# Plasma small molecules in type 2 diabetes patients compared with healthy adults

Fasting blood plasma from adults with type 2 diabetes and from systemically healthy controls was profiled by gas chromatography with targeted tandem mass spectrometry after chemical derivatization. The patients were recruited from a hospital diabetes clinic and often had metabolic comorbidities such as obesity, hypertension or dyslipidemia. 1,5-Anhydroglucitol is a dietary polyol that the kidney normally reabsorbs, and high blood glucose competes with that reabsorption.

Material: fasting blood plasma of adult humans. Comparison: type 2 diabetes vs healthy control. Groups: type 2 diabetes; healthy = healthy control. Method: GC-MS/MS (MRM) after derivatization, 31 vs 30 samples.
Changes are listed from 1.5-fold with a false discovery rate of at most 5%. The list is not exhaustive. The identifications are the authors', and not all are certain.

Of 78 compounds tested, 6 were higher and 1 lower in “type 2 diabetes” than in “healthy”.

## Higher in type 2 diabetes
Name	Fold change	Consistent replicates
3-Hydroxybutyric acid	2.3-fold	24/31
Mannitol	2.1-fold	27/31
Gluconic acid	1.9-fold	30/31
2-Hydroxybutyric acid	1.9-fold	31/31
Glutamic acid	1.7-fold	26/31
Mannose	1.6-fold	30/31

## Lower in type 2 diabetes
Molecule	Fold change	Consistent replicates
1,5-Anhydroglucitol	7.2-fold	31/31

The steep drop in 1,5-anhydroglucitol fits its use as a clinical marker of recent hyperglycemia, since glucose in the urine blocks its renal reabsorption. Higher 3-hydroxybutyrate and 2-hydroxybutyrate point to increased ketogenesis and altered amino acid and redox metabolism, and mannose is also higher. Unlike the controls, the patients could be on medication and had comorbidities, so some differences may reflect treatment or accompanying conditions rather than diabetes itself.